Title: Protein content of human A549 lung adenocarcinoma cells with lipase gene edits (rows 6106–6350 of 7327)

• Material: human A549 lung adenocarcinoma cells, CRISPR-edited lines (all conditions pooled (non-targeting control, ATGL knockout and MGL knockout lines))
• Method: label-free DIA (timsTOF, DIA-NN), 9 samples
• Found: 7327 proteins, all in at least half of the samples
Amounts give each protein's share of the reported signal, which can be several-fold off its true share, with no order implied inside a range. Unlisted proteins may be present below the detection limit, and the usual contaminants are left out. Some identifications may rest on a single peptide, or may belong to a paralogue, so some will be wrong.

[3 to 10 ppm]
ABHD6; ABL1; ACAD10; ACTR6; AHCYL2; AIRIM; ALAD; ALG11; ALKBH3; AMMECR1; AP5Z1; ARAP3; ARHGAP32; ARMC9; ATAT1; B9D1; BAP1; BCORL1; BHLHE40; BLTP2; BLTP3B; BORCS8; BRSK2; BTN2A1; C6orf120.
C9orf40; CACNG6; CACTIN; CAMKK2; CCDC117; CD14; CD70; CDC6; CDK16; CDK17; CDKN3; CENPE; CENPQ; CEP43; CEP72; CHID1; CHKA; CHPF2; CKAP2L; CLN5; CNOT8; COBL; CRCP; CRYL1; DCAF11.
DCDC2; DENND5A; DET1; DGAT1; DIP2A; DMXL1; DNAJC17; DUS1L; ECSIT; EEIG1; EEPD1; EFEMP1; EIF4E2; ENOSF1; ESS2; FA2H; FAAP20; FARP1; FBLN1; FBXO21; FER; FGD4; FHIP2B; FLCN; FMN2.
FOSL2; FPGS; FSTL1; GATM; GET1; GORASP1; GPRC5B; GPRIN1; GPRIN3; HDDC3; HECTD4; HMG20A; HMGN3; HMGN5; HOMER2; HPS5; HSBP1; IGSF8; INO80B; INPP1; IPO13; IRAK2; KBTBD2; KCTD1; KDM2B.
KHDC4; KIAA1191; KLF10; KLHL5; KLHL9; KMT2D; KPTN; LIMD2; LIMK1; LIN54; LMTK2; LONRF2; LRP8; LRRC8C; LYRM2; MANBAL; MAPT; MBD1; MCL1; MED8; MEIS3P1/MEIS3; METTL8; MMP24OS; MPC2; MRGBP.
MSMO1; MST1R; MT-ND4; MTMR12; N4BP1; NAGLU; NAV1; NAXD; NDRG4; NDST1; NEDD9; NEXN; NIPA1; NISCH; NKIRAS2; NME6; NOVA1; NPRL3; NR2C2AP; NRBF2; NRG1; NSMAF; NUBP2; ODC1; ORC6.
OSGIN1; OXR1; PARVB; PEX3; PIMREG; PLEKHA2; PLEKHF2; PLEKHG2; PNMA1; POT1; PPP1R14B; PPP3CB; PRKD1; PRKRIP1; PRMT9; PSMB10; PTOV1; PUS7L; PXMP4; RAB15; RAB43; RABGAP1L; RBM4B; RBPJ; RIN3.
RNF123; RPAP2; RPL37; RRN3; RSBN1L; SAC3D1; SAP30L; SBF2; SCAP; SEC61A2; SEZ6L2; SIL1; SIRT6; SLC25A16; SLIT3; SMARCD3; SMG7; SMIM26; SNX18; SOWAHC; SRSF8; SSBP4; STEAP2; STN1; TASOR2.
TBCK; TCF20; TEDC2; TENT2; TFPT; THAP12; TIPIN; TLE4; TOB1; TP53; TPCN1; TREX1; TRIM44; TRIT1; TRNAU1AP; TTC17; TTC21B; TTC28; TTC9; TUBAL3; TYW3; UBA7; UBE2F; UNC119; UQCC1.
USP33; USP4; USP42; VAMP2; VPS41; WDR37; WDR5B; WDR72; WDR76; WWC2; WWC3; WWP2; ZBTB11; ZDHHC18; ZDHHC3; ZFAND5; ZMAT2; ZNF146; ZNF511; ZNF532.